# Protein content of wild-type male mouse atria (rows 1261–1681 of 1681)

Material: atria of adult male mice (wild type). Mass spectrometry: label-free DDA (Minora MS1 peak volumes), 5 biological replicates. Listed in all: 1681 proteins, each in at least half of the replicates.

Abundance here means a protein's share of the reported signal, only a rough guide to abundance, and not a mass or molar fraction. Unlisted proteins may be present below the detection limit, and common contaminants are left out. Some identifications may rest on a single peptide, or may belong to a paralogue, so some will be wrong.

Symbol	Accession	Protein	Share (ppm)
Psmd7	P26516	26S proteasome non-ATPase regulatory subunit 7	6
Ube2k	P61087	Ubiquitin-conjugating enzyme E2 K	6
Dock10	Q8BZN6	Dedicator of cytokinesis protein 10	5.9
Gps1	G3UXW9	COP9 signalosome complex subunit 1	5.9
BC107364	E9Q5A2	cDNA sequence BC107364	5.9
Tmem126a	Q9D8Y1	Transmembrane protein 126A	5.9
Tmed9	Q99KF1	Transmembrane emp24 domain-containing protein 9	5.8
Dut	Q9CQ43	Deoxyuridine 5'-triphosphate nucleotidohydrolase	5.8
Ighv1-26	A0A075B5V0	Immunoglobulin heavy variable 1-26	5.7
Capn1	O35350	Calpain-1 catalytic subunit	5.7
Maoa	Q64133	Amine oxidase [flavin-containing] A	5.7
Ccdc127	Q3TC33	Coiled-coil domain-containing protein 127	5.7
Bphl	Q8R164	Serine hydrolase BPHL	5.7
Hacd3	Q8K2C9	Very-long-chain (3R)-3-hydroxyacyl-CoA dehydratase 3	5.7
Uggt1	Q6P5E4	UDP-glucose:glycoprotein glucosyltransferase 1	5.6
Poldip2	Q91VA6	Polymerase delta-interacting protein 2	5.6
Ube2m	P61082	NEDD8-conjugating enzyme Ubc12	5.6
Prpf19	Q99KP6	Pre-mRNA-processing factor 19	5.6
Chchd6	Q91VN4	MICOS complex subunit Mic25	5.5
Mcts1	Q9DB27	Malignant T-cell-amplified sequence 1	5.5
Cfd	P03953	Complement factor D	5.5
Sh3bgrl	Q9JJU8	Adapter Sh3bgrl	5.5
Emilin1	Q99K41	EMILIN-1	5.5
Hrg	A0A0R4J039	Histidine-rich glycoprotein	5.4
Dcaf11	Q91VU6	DDB1- and CUL4-associated factor 11	5.4
Set	Q9EQU5	Protein SET	5.4
Gmfb	Q9CQI3	Glia maturation factor beta	5.4
Hspb3	Q9QZ57	Heat shock protein beta-3	5.4
Aimp1	Q3UZG4	Aminoacyl tRNA synthase complex-interacting multifunctional protein 1	5.4
Psmd5	Q8BJY1	26S proteasome non-ATPase regulatory subunit 5	5.3
Kars	Q8R2P8	Lysine--tRNA ligase	5.3
Entpd1	Q8CDV7	Ectonucleoside triphosphate diphosphohydrolase 1	5.3
Iglc1	A0A0G2JE99	Immunoglobulin lambda constant 1	5.3
Gcsh	Q91WK5	Glycine cleavage system H protein, mitochondrial	5.3
Dnajb11	Q99KV1	DnaJ homolog subfamily B member 11	5.2
Usp14	Q9JMA1	Ubiquitin carboxyl-terminal hydrolase 14	5.2
Pklr	G3X925	Pyruvate kinase	5.2
Nfs1	Q9Z1J3	Cysteine desulfurase	5.2
Wdr24	Q8CFJ9	GATOR2 complex protein WDR24	5.1
Nudc	O35685	Nuclear migration protein nudC	5.1
Dhx15	O35286	ATP-dependent RNA helicase DHX15	5.1
Myl12a	Q6ZWQ9	Myosin, light chain 12A, regulatory, non-sarcomeric	5.1
Tex21	Q9R0U9	Testis-expressed gene 21	5.1
Tax1bp3	Q9DBG9	Tax1-binding protein 3	5.1
Mup20	Q5FW60	Major urinary protein 20	5.1
Prkacb	P68181	cAMP-dependent protein kinase catalytic subunit beta	5.1
Rpl10a	P53026	Large ribosomal subunit protein uL1	5.1
Arf4	P61750	ADP-ribosylation factor 4	5.1
Ostc	Q78XF5	Oligosaccharyltransferase complex subunit OSTC	5
Gpc6	Q8R3X6	Glypican-6	5
Coro1a	O89053	Coronin-1A	5
Rnh1	A0A1B0GSG5	Ribonuclease inhibitor	5
Capg	P24452	Macrophage-capping protein	5
Cav2	Q9WVC3	Caveolin-2	5
Sypl1	O09117	Synaptophysin-like protein 1	5
Copb1	Q9JIF7	Coatomer subunit beta	5
Myo18a	E9QAX2	Unconventional myosin-XVIIIa	5
Fam98a	Q3TJZ6	Protein FAM98A	4.9
Tmem167a	Q9CR64	Protein kish-A	4.9
Tmem33	Q9CR67	Transmembrane protein 33	4.9
Rars1	Q9D0I9	Arginine--tRNA ligase, cytoplasmic	4.9
Rbp1	Q00915	Retinol-binding protein 1	4.9
Mrps35	A0A0R4J0L6	28S ribosomal protein S35, mitochondrial	4.9
Perm1	Q149B8	PGC-1 and ERR-induced regulator in muscle protein 1	4.9
Aldh3a2	B1ATI0	Aldehyde dehydrogenase	4.9
Gsr	P47791	Glutathione reductase, mitochondrial	4.9
Cbx3	Q9DCC5	Cbx3 protein	4.9
Aldh9a1	Q9JLJ2	4-trimethylaminobutyraldehyde dehydrogenase	4.8
Lyrm4	Q8K215	LYR motif-containing protein 4	4.8
Snrpn	P63163	Small nuclear ribonucleoprotein-associated protein N	4.8
Popdc2	Q6P3F7	Popdc2 protein	4.8
Stat5a	B2C3G8	Signal transducer and activator of transcription	4.8
Dhrs11	Q3U0B3	Dehydrogenase/reductase SDR family member 11	4.8
Lsm4	Q9CY46	LSM4 homolog, U6 small nuclear RNA associated (S. cerevisiae), isoform CRA_b	4.8
Mrpl22	Q8BU88	Large ribosomal subunit protein uL22m	4.8
Mapk1	P63085	Mitogen-activated protein kinase 1	4.8
Mthfd1	Q922D8	C-1-tetrahydrofolate synthase, cytoplasmic	4.7
Dync1li1	Q8R1Q8	Cytoplasmic dynein 1 light intermediate chain 1	4.7
Cops2	P61202	COP9 signalosome complex subunit 2	4.7
Gsto1	O09131	Glutathione S-transferase omega-1	4.7
Arpc3	Q9JM76	Actin-related protein 2/3 complex subunit 3	4.7
H2-Q10	P01898	H-2 class I histocompatibility antigen, Q10 alpha chain	4.7
Ube2d3	A0A0G2JGL0	Ubiquitin-conjugating enzyme E2 D3	4.6
Nap1l1	E9PW66	Nucleosome assembly protein 1-like 1	4.6
Samhd1	Q60710	Deoxynucleoside triphosphate triphosphohydrolase SAMHD1	4.6
Synm	Q70IV5	Synemin	4.6
Grb2	Q60631	Growth factor receptor-bound protein 2	4.5
Tppp	Q7TQD2	Tubulin polymerization-promoting protein	4.5
Tsga10	Q6NY15	Testis-specific gene 10 protein	4.5
Fkbp8	O35465	Peptidyl-prolyl cis-trans isomerase FKBP8	4.5
Prkcsh	O08795	Glucosidase 2 subunit beta	4.5
Tomm7	Q9D173	Mitochondrial import receptor subunit TOM7 homolog	4.5
Pon3	Q62087	Serum paraoxonase/lactonase 3	4.4
Bcs1l	Q9CZP5	Mitochondrial chaperone BCS1	4.4
Acsl6	Q8R1X1	Acyl-CoA synthetase long-chain family member 6	4.4
Ndufb8	Q9D6J5	NADH dehydrogenase [ubiquinone] 1 beta subcomplex subunit 8, mitochondrial	4.4
Eif5	P59325	Eukaryotic translation initiation factor 5	4.4
Wars1	P32921	Tryptophan--tRNA ligase, cytoplasmic	4.4
Tubb6	Q922F4	Tubulin beta-6 chain	4.3
Snu13	Q9D0T1	NHP2-like protein 1	4.3
Fam213a	Q3U125	Redox-regulatory protein FAM213A	4.3
Nme3	Q9WV85	Nucleoside diphosphate kinase 3	4.3
Nras	P08556	GTPase NRas	4.3
Dhrs7	A0A1Y7VN19	Dehydrogenase/reductase SDR family member 7	4.2
Osbp	Q3B7Z2	Oxysterol-binding protein 1	4.2
As3mt	Q91WU5	Arsenite methyltransferase	4.2
Higd1a	Q8R472	HIG1 domain family member 1A, mitochondrial	4.2
Atp2a3	Q64518	Sarcoplasmic/endoplasmic reticulum calcium ATPase 3	4.2
Hint2	Q9D0S9	Adenosine 5'-monophosphoramidase HINT2	4.2
Ppm1b	Q99NF7	Ppm1b protein	4.1
Itih2	G3X977	Inter-alpha trypsin inhibitor, heavy chain 2	4.1
Dst	S4R1P5	Dystonin	4.1
Aars1	Q8BGQ7	Alanine--tRNA ligase, cytoplasmic	4.1
Lcp1	Q61233	Plastin-2	4.1
Snd1	Q78PY7	Staphylococcal nuclease domain-containing protein 1	4.1
Tor1aip1	Q921T2	Torsin-1A-interacting protein 1	4.1
Sh3glb1	A0A0G2JEC4	Endophilin-B1	4
Coro1c	Q9WUM4	Coronin-1C	4
Rabgap1l	A6H6A9	Rab GTPase-activating protein 1-like	4
Tmem43	Q9DBS1	Transmembrane protein 43	4
Elob	P62869	Elongin-B	3.9
Mtarc2	Q922Q1	Mitochondrial amidoxime reducing component 2	3.9
Ace	P09470	Angiotensin-converting enzyme	3.9
Senp3	Q9EP97	Sentrin-specific protease 3	3.9
Rdh14	Q9ERI6	Retinol dehydrogenase 14	3.9
Snrpf	P62307	Small nuclear ribonucleoprotein F	3.9
Get3	O54984	ATPase GET3	3.9
Nit1	Q8VDK1	Deaminated glutathione amidase	3.9
Tomm22	Q9CPQ3	Mitochondrial import receptor subunit TOM22 homolog	3.9
Rbmx	Q9WV02	RNA-binding motif protein, X chromosome	3.8
Smtn	D3YVS1	Smoothelin	3.8
Vwa1	Q8R2Z5	von Willebrand factor A domain-containing protein 1	3.8
Mrrf	Q9D6S7	Ribosome-recycling factor, mitochondrial	3.8
Hsd17b4	P51660	Peroxisomal multifunctional enzyme type 2	3.8
Bub3	Q9WVA3	Mitotic checkpoint protein BUB3	3.8
Csnk2a1	Q60737	Casein kinase II subunit alpha	3.8
Krt19	P19001	Keratin, type I cytoskeletal 19	3.8
Scamp3	Q3UXS0	Secretory carrier-associated membrane protein	3.8
Sec23ip	G3X928	SEC23-interacting protein	3.7
Hmgcl	P38060	Hydroxymethylglutaryl-CoA lyase, mitochondrial	3.7
Loxl1	A0A0R4J0Q4	Lysyl oxidase homolog 1	3.7
Mrpl4	Q9DCU6	Large ribosomal subunit protein uL4m	3.7
Pip4k2c	Q91XU3	Phosphatidylinositol 5-phosphate 4-kinase type-2 gamma	3.7
Ndufaf2	Q59J78	NADH dehydrogenase [ubiquinone] 1 alpha subcomplex assembly factor 2	3.7
Vars	G3UY93	Valine--tRNA ligase	3.7
Mrpl23	A0A1B0GSZ9	39S ribosomal protein L23, mitochondrial	3.7
Capza1	P47753	F-actin-capping protein subunit alpha-1	3.7
Lman2	Q9DBH5	Vesicular integral-membrane protein VIP36	3.7
Etfrf1	Q91V16	Electron transfer flavoprotein regulatory factor 1	3.7
Cd63	P41731	CD63 antigen	3.6
Trim9	Q8C7M3	E3 ubiquitin-protein ligase TRIM9	3.6
Dnajc11	Q5U458	DnaJ homolog subfamily C member 11	3.6
Pf4	Q9Z126	Platelet factor 4	3.6
Hmox2	O70252	Heme oxygenase 2	3.6
Tpm3-rs7	D3Z2H9	Tropomyosin 3, related sequence 7	3.6
Stx7	O70439	Syntaxin-7	3.6
Arfgap1	V9GXM1	ADP-ribosylation factor GTPase-activating protein 1	3.6
Dsc2	P55292	Desmocollin-2	3.5
Pts	Q9R1Z7	6-pyruvoyl tetrahydrobiopterin synthase	3.5
Lars2	Q8VDC0	Probable leucine--tRNA ligase, mitochondrial	3.5
Cavin3	Q91VJ2	Caveolae-associated protein 3	3.5
Gm10273	Q9CXU4	Mitochondrial import inner membrane translocase subunit TIM23	3.5
Tjp1	P39447	Tight junction protein 1	3.4
Rab8a	P55258	Ras-related protein Rab-8A	3.4
Camk2a	F8WIS9	Calcium/calmodulin-dependent protein kinase type II subunit alpha	3.4
Myh10	Q3UH59	Myosin-10	3.4
Hsdl1	Q8BTX9	Inactive hydroxysteroid dehydrogenase-like protein 1	3.4
Nploc4	P60670	Nuclear protein localization protein 4 homolog	3.4
Sord	Q64442	Sorbitol dehydrogenase	3.4
Tsn	Q62348	Translin	3.4
Eif3e	P60229	Eukaryotic translation initiation factor 3 subunit E	3.4
Slc4a1	P04919	Band 3 anion transport protein	3.4
Apmap	Q9D7N9	Adipocyte plasma membrane-associated protein	3.4
Pdp1	A2AJQ0	[Pyruvate dehydrogenase [acetyl-transferring]]-phosphatase 1, mitochondrial	3.4
Dnaja3	Q99M87	DnaJ homolog subfamily A member 3, mitochondrial	3.4
Rps6ka1	F6Q8A4	Ribosomal protein S6 kinase alpha-1	3.3
Tmem143	G3X9F4	Transmembrane protein 143	3.3
Btf3l4	Q9CQH7	Transcription factor BTF3 homolog 4	3.3
Marcks	P26645	Myristoylated alanine-rich C-kinase substrate	3.3
Kpna4	A0A0B4J1E7	Importin subunit alpha-3	3.3
Tbca	P48428	Tubulin-specific chaperone A	3.3
Uqcc1	Q9CWU6	Ubiquinol-cytochrome c reductase complex assembly factor 1	3.2
Eif3h	Q91WK2	Eukaryotic translation initiation factor 3 subunit H	3.2
Stxbp1	O08599	Syntaxin-binding protein 1	3.2
Mettl7a1	Q8C6B0	MCG20149, isoform CRA_a	3.2
Kpna3	O35344	Importin subunit alpha-4	3.2
Lrrn4	P59383	Leucine-rich repeat neuronal protein 4	3.2
Ap1m1	P35585	AP-1 complex subunit mu-1	3.1
Ppat	Q8CIH9	Amidophosphoribosyltransferase	3.1
Zbtb8a	Q9CWH1	Zinc finger and BTB domain-containing protein 8A	3.1
Sirt5	A0A1Y7VM56	NAD-dependent protein deacylase sirtuin-5, mitochondrial	3.1
Utrn	E9Q6R7	Utrophin	3.1
Psmb7	P70195	Proteasome subunit beta type-7	3.1
Ca1	P13634	Carbonic anhydrase 1	3.1
Ncaph	Q8C156	Condensin complex subunit 2	3
Ttc38	A3KMP2	Tetratricopeptide repeat protein 38	3
Cox15	Q8BJ03	Heme A synthase COX15	3
Ptgfrn	Q9WV91	Prostaglandin F2 receptor negative regulator	2.9
Oplah	Q8K010	5-oxoprolinase	2.9
Sacm1l	Q9EP69	Phosphatidylinositol-3-phosphatase SAC1	2.9
Mat2b	Q99LB6	Methionine adenosyltransferase 2 subunit beta	2.9
Prodh	Q9WU79	Proline dehydrogenase 1, mitochondrial	2.9
Plaa	P27612	Phospholipase A-2-activating protein	2.9
Atp5pf	P97450	ATP synthase peripheral stalk subunit F6, mitochondrial	2.9
Gsta3	P30115	Glutathione S-transferase A3	2.9
Fermt3	Q8K1B8	Fermitin family homolog 3	2.8
Map1lc3b	M0QWC2	MCG14171, isoform CRA_b	2.8
Sugt1	Q9CX34	Protein SGT1 homolog	2.8
Ap1g1	Q8CBB7	AP-1 complex subunit gamma-1	2.8
Adrm1b	A0A0A6YVU8	Proteasomal ubiquitin receptor ADRM1	2.8
Arpc1b	Q91Z25	Actin-related protein 2/3 complex subunit	2.8
Hsd17b11	Q9EQ06	Estradiol 17-beta-dehydrogenase 11	2.8
Tollip	Q9QZ06	Toll-interacting protein	2.8
Ctnnd1	E9Q8Z8	Catenin delta-1	2.8
Ilf2	Q9CXY6	Interleukin enhancer-binding factor 2	2.8
Pdlim1	O70400	PDZ and LIM domain protein 1	2.8
Mrpl39	Q9JKF7	Large ribosomal subunit protein mL39	2.8
Tent5c	Q5SSF7	Terminal nucleotidyltransferase 5C	2.7
Lcmt1	A0A0U1RNF2	Leucine carboxyl methyltransferase 1	2.7
Lyz2	P08905	Lysozyme C-2	2.7
Ufm1	P61961	Ubiquitin-fold modifier 1	2.7
Serpina3n	Q91WP6	Serine protease inhibitor A3N	2.7
Tom1l2	Q5SRX1	TOM1-like protein 2	2.7
Gm13762	A2ATG2	Olfactory receptor	2.7
Psme2	P97372	Proteasome activator complex subunit 2	2.7
Hagh	G5E8T9	Hydroxyacyl glutathione hydrolase	2.7
Dnajb6	O54946	DnaJ homolog subfamily B member 6	2.7
Tiprl	Q8BH58	TIP41-like protein	2.7
Gdpd1	Q9CRY7	Lysophospholipase D GDPD1	2.6
Gnaq	P21279	Guanine nucleotide-binding protein G(q) subunit alpha	2.6
Dusp6	Q9DBB1	Dual specificity protein phosphatase 6	2.6
Gstm4	Q8R5I6	Glutathione S-transferase Mu 4	2.6
Sirt3	Q8R104	NAD-dependent protein deacetylase sirtuin-3	2.5
Bzw1	A0A087WQS2	Basic leucine zipper and W2 domain-containing protein 1	2.5
Gspt1	Q8R050	Eukaryotic peptide chain release factor GTP-binding subunit ERF3A	2.5
Napb	P28663	Beta-soluble NSF attachment protein	2.5
Tango2	P54797	Transport and Golgi organization 2 homolog	2.5
Ppp2r2d	Q925E7	Serine/threonine-protein phosphatase 2A 55 kDa regulatory subunit B delta isoform	2.5
Dnajc10	Q9DC23	DnaJ homolog subfamily C member 10	2.5
Psmd14	O35593	26S proteasome non-ATPase regulatory subunit 14	2.5
Agrn	M0QWP1	Agrin	2.5
Slc66a2	Q80XM9	Solute carrier family 66 member 2	2.5
Pgrmc2	Q80UU9	Membrane-associated progesterone receptor component 2	2.5
Cyb5b	Q9CQX2	Cytochrome b5 type B	2.5
Snx2	Q9CWK8	Sorting nexin-2	2.5
S100a11	P50543	Protein S100-A11	2.5
Abce1	P61222	ATP-binding cassette sub-family E member 1	2.4
Cobll1	Q3UMF0	Cordon-bleu protein-like 1	2.4
Mrpl10	Q3TBW2	Large ribosomal subunit protein uL10m	2.4
Cmbl	Q8R1G2	Carboxymethylenebutenolidase homolog	2.4
Map3k20	Q9ESL4	Mitogen-activated protein kinase kinase kinase 20	2.4
Ptrh2	Q8R2Y8	Peptidyl-tRNA hydrolase 2, mitochondrial	2.3
Stx4	P70452	Syntaxin-4	2.3
Fnta	Q61239	Protein farnesyltransferase/geranylgeranyltransferase type-1 subunit alpha	2.3
Mff	E0CYB9	Mitochondrial fission factor	2.3
Ltbp4	Q8K4G1	Latent-transforming growth factor beta-binding protein 4	2.3
Usp9x	P70398	Ubiquitin carboxyl-terminal hydrolase 9X	2.3
Agk	Q9ESW4	Acylglycerol kinase, mitochondrial	2.3
Tmco1	A0A0A6YVS2	Calcium load-activated calcium channel	2.3
Lrpap1	P55302	Alpha-2-macroglobulin receptor-associated protein	2.3
Entpd2	O55026	Ectonucleoside triphosphate diphosphohydrolase 2	2.3
Ubxn4	A0A0R4J078	UBX domain containing 2, isoform CRA_a	2.3
Skic8	Q9ERF3	Superkiller complex protein 8	2.2
Tubb3	Q9ERD7	Tubulin beta-3 chain	2.2
Glrx5	Q80Y14	Glutaredoxin-related protein 5, mitochondrial	2.2
Myl6	A0A1W2P7Q9	Myosin light polypeptide 6	2.2
Fbln2	P37889	Fibulin-2	2.2
Mdp1	Q9D967	Magnesium-dependent phosphatase 1	2.2
Echdc1	Q9D9V3	Ethylmalonyl-CoA decarboxylase	2.2
Bcl2l13	P59017	Bcl-2-like protein 13	2.2
Capns1	O88456	Calpain small subunit 1	2.2
Tecrl	Q8BFZ1	Trans-2,3-enoyl-CoA reductase-like	2.2
Ptgs1	P22437	Prostaglandin G/H synthase 1	2.2
Znf385a	Q8VD12	Zinc finger protein 385A	2.2
Cpe	Q00493	Carboxypeptidase E	2.2
Grxcr1	G3X9N2	Glutaredoxin domain-containing cysteine-rich protein 1	2.1
Pfkp	Q8C605	ATP-dependent 6-phosphofructokinase	2.1
Iah1	Q9DB29	Isoamyl acetate-hydrolyzing esterase 1 homolog	2.1
Fbxo22	Q78JE5	F-box only protein 22	2.1
Ighv7-3	A0A075B5R2	Immunoglobulin heavy variable 7-3	2.1
Mrps31	Q61733	Small ribosomal subunit protein mS31	2.1
Stoml2	Q99JB2	Stomatin-like protein 2, mitochondrial	2.1
Gstz1	Q9WVL0	Maleylacetoacetate isomerase	2.1
Psme1	P97371	Proteasome activator complex subunit 1	2.1
Gmppa	Q922H4	Mannose-1-phosphate guanylyltransferase regulatory subunit alpha	2
Rars2	Q3U186	Probable arginine--tRNA ligase, mitochondrial	2
Sun2	Q8BJS4	SUN domain-containing protein 2	2
Cnn3	Q9DAW9	Calponin-3	2
Mrpl1	Q99N96	Large ribosomal subunit protein uL1m	2
Cdipt	Q8VDP6	CDP-diacylglycerol--inositol 3-phosphatidyltransferase	2
Aoc3	O70423	Amine oxidase [copper-containing] 3	2
Hsph1	Q61699	Heat shock protein 105 kDa	2
Stx12	Q9ER00	Syntaxin-12	2
Fitm2	P59266	Acyl-coenzyme A diphosphatase FITM2	2
Hebp1	A0A140T8J4	Heme-binding protein 1	1.9
Ppp1r12a	Q9DBR7	Protein phosphatase 1 regulatory subunit 12A	1.9
Kif1b	Q60575	Kinesin-like protein KIF1B	1.8
Sec11a	D3YTS1	Signal peptidase complex catalytic subunit SEC11	1.8
Sars	Q8C483	Serine--tRNA ligase, cytoplasmic	1.8
Babam2	D3Z7P0	BRISC and BRCA1-A complex member 2	1.8
Mtfr1l	Q9CWE0	Mitochondrial fission regulator 1-like	1.8
Mypn	Q5DTJ9	Myopalladin	1.8
Gls	D3Z7P3	Glutaminase kidney isoform, mitochondrial	1.8
Ostf1	Q62422	Osteoclast-stimulating factor 1	1.7
Memo1	Q91VH6	Protein MEMO1	1.7
Cab39l	Q9DB16	Calcium-binding protein 39-like	1.7
Plekha7	A0A0U1RPA0	Pleckstrin homology domain-containing family A member 7	1.7
Ehbp1	Q69ZW3	EH domain-binding protein 1	1.6
Srp72	F8VQC1	Signal recognition particle subunit SRP72	1.6
Fdxr	Q61578	NADPH:adrenodoxin oxidoreductase, mitochondrial	1.5
Gda	Q9R111	Guanine deaminase	1.5
Sds	Q8VBT2	L-serine dehydratase/L-threonine deaminase	1.5
Olfr872	E9PVW2	Olfactory receptor	1.5
Enpp6	Q8BGN3	Glycerophosphocholine cholinephosphodiesterase ENPP6	1.5
Cse1l	Q9ERK4	Exportin-2	1.5
Isyna1	Q9JHU9	Inositol-3-phosphate synthase 1	1.5
Vbp1	P61759	Prefoldin subunit 3	1.5
Fundc1	Q9DB70	FUN14 domain-containing protein 1	1.5
Ptcd3	Q14C51	Small ribosomal subunit protein mS39	1.5
Gsk3b	E9QAQ5	Glycogen synthase kinase-3 beta	1.5
Slmap	Q3URD3	Sarcolemmal membrane-associated protein	1.5
Csf2	P01587	Granulocyte-macrophage colony-stimulating factor	1.4
Cpne3	Q8BT60	Copine-3	1.4
Wipi1	Q8R3E3	WD repeat domain phosphoinositide-interacting protein 1	1.4
H3c1	P68433	Histone H3.1	1.4
Lrrc63	A6H694	Leucine-rich repeat-containing protein 63	1.4
Tmem220	Q8BP07	Transmembrane protein 220	1.4
Acacb	E9Q4Z2	Acetyl-CoA carboxylase 2	1.4
Ndrg1	Q62433	Protein NDRG1	1.4
Ociad2	Q9D8W7	OCIA domain-containing protein 2	1.3
Spcs2	A0A140LHG8	Signal peptidase complex subunit 2	1.3
Igf2r	Q07113	Cation-independent mannose-6-phosphate receptor	1.3
Tm9sf3	Q9ET30	Transmembrane 9 superfamily member 3	1.3
Mboat7	Q8CHK3	Membrane-bound acylglycerophosphatidylinositol O-acyltransferase MBOAT7	1.3
Mgll	D3YYS6	Monoglyceride lipase	1.3
S100a1	P56565	Protein S100-A1	1.3
Abcc8	B2RUS7	ATP-binding cassette, sub-family C (CFTR/MRP), member 8	1.3
Col4a5	Q63ZW6	Col4a5 protein	1.2
Sfxn3	Q91V61	Sideroflexin-3	1.2
C9	A0A0R4J032	Complement component 9	1.2
Chd3	B1AR17	Chromodomain helicase DNA-binding protein 3	1.2
Btf3	Q64152	Transcription factor BTF3	1.2
Sdcbp	O08992	Syntenin-1	1.2
Ppp1ca	P62137	Serine/threonine-protein phosphatase PP1-alpha catalytic subunit	1.2
Ptpa	P58389	Serine/threonine-protein phosphatase 2A activator	1.2
Tars1	Q9D0R2	Threonine--tRNA ligase 1, cytoplasmic	1.2
Ldah	Q8BVA5	Lipid droplet-associated hydrolase	1.2
Atl2	Q6PA06	Atlastin-2	1.2
Tbrg4	Q91YM4	FAST kinase domain-containing protein 4	1.1
Psmd4	O35226	26S proteasome non-ATPase regulatory subunit 4	1.1
Armc10	Q9D0L7	Armadillo repeat-containing protein 10	1.1
Mrpl46	Q9EQI8	Large ribosomal subunit protein mL46	1.1
Acly	Q3V117	ATP-citrate synthase	1.1
Rasip1	Q3U0S6	Ras-interacting protein 1	1.1
Cog3	E9QL65	Conserved oligomeric Golgi complex subunit 3	1.1
Tmlhe	Q91ZE0	Trimethyllysine dioxygenase, mitochondrial	1.1
Plcd1	Q8R3B1	1-phosphatidylinositol 4,5-bisphosphate phosphodiesterase delta-1	1.1
Rpl29	P47915	Large ribosomal subunit protein eL29	1
Sec24c	G3X972	SEC24 related gene family, member C (S. cerevisiae), isoform CRA_a	1
Cramp1	Q6PG95	Protein cramped-like	0.98
Mrps30	Q9D0G0	Large ribosomal subunit protein mL65	0.95
Ppm1f	Q8CGA0	Protein phosphatase 1F	0.95
Pxmp2	P42925	Peroxisomal membrane protein 2	0.94
Sf3b1	G5E866	Splicing factor 3B subunit 1	0.94
Ampd3	A0A1L1SRX2	AMP deaminase	0.92
Numa1	E9Q7G0	Nuclear mitotic apparatus protein 1	0.89
Ccdc47	Q9D024	PAT complex subunit CCDC47	0.89
Snrnp200	Q6P4T2	U5 small nuclear ribonucleoprotein 200 kDa helicase	0.89
Myh11	E9QPE7	Myosin-11	0.88
Ube2o	Q6ZPJ3	(E3-independent) E2 ubiquitin-conjugating enzyme UBE2O	0.87
Api5	O35841	Apoptosis inhibitor 5	0.87
Dpp3	Q99KK7	Dipeptidyl peptidase 3	0.83
Ipo7	Q9EPL8	Importin-7	0.81
Eif4g2	G3XA17	Eukaryotic translation initiation factor 4 gamma 2	0.8
Agpat1	A0A0R4J263	1-acyl-sn-glycerol-3-phosphate acyltransferase	0.8
Ptbp2	Q91Z31	Polypyrimidine tract-binding protein 2	0.76
Rhoc	Q62159	Rho-related GTP-binding protein RhoC	0.76
Dnajb4	Q9D832	DnaJ homolog subfamily B member 4	0.76
Ugdh	O70475	UDP-glucose 6-dehydrogenase	0.75
Prune1	Q8BIW1	Exopolyphosphatase PRUNE1	0.75
Atp6v1h	Q8BVE3	V-type proton ATPase subunit H	0.75
Fdx1	P46656	Adrenodoxin, mitochondrial	0.73
Stk24	Q99KH8	Serine/threonine-protein kinase 24	0.71
Gga1	Q8R0H9	ADP-ribosylation factor-binding protein GGA1	0.69
Rhot1	Q8BG51	Mitochondrial Rho GTPase 1	0.68
Prkag1	O54950	5'-AMP-activated protein kinase subunit gamma-1	0.64
Eif4b	Q8BGD9	Eukaryotic translation initiation factor 4B	0.63
Tmx2	Q9D710	Thioredoxin-related transmembrane protein 2	0.61
Huwe1	A2AFQ0	E3 ubiquitin-protein ligase HUWE1	0.57
Kcmf1	Q80UY2	E3 ubiquitin-protein ligase KCMF1	0.57
Mars	E9QB02	Methionine--tRNA ligase, cytoplasmic	0.55
Qars1	Q8BML9	Glutamine--tRNA ligase	0.55
Ecsit	A0A0R4J174	Evolutionarily conserved-signaling intermediate in Toll pathway, mitochondrial	0.54
Hmbs	P22907	Porphobilinogen deaminase	0.52
Slc25a24	Q8BMD8	Mitochondrial adenyl nucleotide antiporter SLC25A24	0.52
Abcb1b	P06795	ATP-dependent translocase ABCB1	0.5
Actr10	Q9QZB7	Actin-related protein 10	0.49
Serpinb9	O08797	Leukocyte elastase inhibitor	0.48
Mtdh	Q80WJ7	Protein LYRIC	0.45
Lifr	P42703	Leukemia inhibitory factor receptor	0.44
Cpsf6	H3BJW3	Cleavage and polyadenylation-specificity factor subunit 6	0.42
Mrpl28	Q9D1B9	Large ribosomal subunit protein bL28m	0.42
Ecpas	Q6PDI5	Proteasome adapter and scaffold protein ECM29	0.41
Nrbp1	D3YUV1	Nuclear receptor-binding protein	0.41
Ctsa	G3X8T3	Carboxypeptidase	0.39
Sgce	F8WGM3	Epsilon-sarcoglycan	0.38
Abcf1	Q6P542	ATP-binding cassette sub-family F member 1	0.34
Arl1	P61211	ADP-ribosylation factor-like protein 1	0.34
Esyt1	Q3U7R1	Extended synaptotagmin-1	0.33
Acy1	A0A0R4J050	Aminoacylase-1	0.32
Ctbp1	O88712	C-terminal-binding protein 1	0.31
Pgp	Q8CHP8	Glycerol-3-phosphate phosphatase	0.3
Stxbp3	Q60770	Syntaxin-binding protein 3	0.27
Ehbp1l1	E9QP49	EH domain-binding protein 1-like protein 1	0.27
Mri1	Q9CQT1	Methylthioribose-1-phosphate isomerase	0.24
Vps26b	Q8C0E2	Vacuolar protein sorting-associated protein 26B	0.23
Gmppb	Q8BTZ7	Mannose-1-phosphate guanylyltransferase catalytic subunit beta	0.22
Enah	A0A0A6YW06	Protein enabled homolog	0.21
Spg7	Q3ULF4	Mitochondrial inner membrane m-AAA protease component paraplegin	0.17
Tsnax	Q9QZE7	Translin-associated protein X	0.17
Nutm1	Q8BHP2	NUT family member 1	0.14